cope, Coatomer subunit epsilon, Danio rerio [F1R7S1]

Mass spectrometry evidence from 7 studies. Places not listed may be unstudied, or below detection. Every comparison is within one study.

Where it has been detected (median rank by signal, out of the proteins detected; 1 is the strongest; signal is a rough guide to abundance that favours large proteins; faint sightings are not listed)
endothelial cells: rank 460 of 2000 (1 study)
larval trunk: rank 1400 of 5700 (1 study)
liver: rank 1500 of 5200 (1 study)
larva: rank 1800 of 6000 (1 study)
PAC2 cells: rank 2200 of 6400 (1 study)
ventricle: rank 2300 of 5000 (1 study)
atrium: rank 2600 of 5300 (1 study)

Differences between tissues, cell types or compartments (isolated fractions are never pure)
lens nucleus vs lens cortex — lens of adult wild-type AB zebrafish — 1.7x higher (n=3)